# Dehydroabietic acid

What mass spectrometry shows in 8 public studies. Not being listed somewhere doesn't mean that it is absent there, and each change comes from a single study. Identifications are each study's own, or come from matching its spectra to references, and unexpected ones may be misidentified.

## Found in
* blood plasma (Bos taurus)	1 study
* uterine fluid (Bos taurus)	1 study
* mother bulb (Corydalis yanhusuo)	1 study
* son bulb (Corydalis yanhusuo)	1 study
* cecal contents (Mus musculus with Clostridium sporogenes)	1 study
* feces (Mus musculus with Clostridium sporogenes)	1 study
* blood serum (Mus musculus)	1 study
* urine (Mus musculus)	1 study
* cecal contents (Mus musculus with Bacteroides thetaiotaomicron with Clostridium sporogenes with Escherichia coli)	1 study
* cecal contents (Mus musculus with Bacteroides thetaiotaomicron with Clostridium sporogenes with Escherichia coli with Clostridioides difficile)	1 study
* cecum (Mus musculus with Escherichia coli)	1 study
* cecum (Mus musculus)	1 study
* fruit (Prunus armeniaca)	1 study

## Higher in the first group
* cultured bloodstream-form Trypanosoma brucei brucei strain 427 cells; MMV688796 (0.5 µM, 5 h) vs DMSO: 3.2-fold (n=3)
* cultured bloodstream-form Trypanosoma brucei brucei strain 427 cells; MMV688797 (0.5 µM, 5 h) vs DMSO: 1.5-fold (n=4)